VPS53, Vacuolar protein sorting-associated protein 53, Saccharomyces cerevisiae [P47061]

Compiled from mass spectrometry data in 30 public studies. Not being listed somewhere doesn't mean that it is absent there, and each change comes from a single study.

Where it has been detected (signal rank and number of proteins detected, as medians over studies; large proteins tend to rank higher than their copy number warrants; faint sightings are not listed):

cultured cells | rank 2200 of 3800 (25 studies, middle half 1900 to 2400)

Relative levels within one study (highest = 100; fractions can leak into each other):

fractions of cultured cells: 24,000 g pellet 100, 12,000 g pellet 90, 78,000 g pellet 74, 6,000 g pellet 38, down to 1,000 g pellet 9

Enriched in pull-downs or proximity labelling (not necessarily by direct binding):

DestniID-Odc1 proximity labeling vs empty-vector control — streptavidin pull-downs of desthiobiotin-labeled proteins from Saccharomyces cerevisiae cells — quantified only in DestniID-Odc1 (n=3)

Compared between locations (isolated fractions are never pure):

Elo3-isolated ER membranes vs whole cell lysate — Saccharomyces cerevisiae cells expressing Elo3 bait grown in SCD complete medium — 2.4-fold higher (n=3)
Rtn1-isolated ER membranes vs whole cell lysate — Saccharomyces cerevisiae cells expressing Rtn1 bait grown in SCD complete medium — 2.2-fold higher (n=3)

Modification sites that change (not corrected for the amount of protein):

S790 phosphorylation (P47061): 8 days of starvation vs exponential growth, both untreated — Saccharomyces cerevisiae cells grown in SD medium — 3.1-fold higher (n=3)
S790 phosphorylation (P47061): nitrogen starvation vs exponential growth, wild type — Saccharomyces cerevisiae wild-type cells grown in synthetic dextrose complete medium — 3.5-fold lower (n=6)
S790 phosphorylation (P47061): starvation vs exponential growth — Saccharomyces cerevisiae BY4741 cells — 6.9-fold higher (n=2)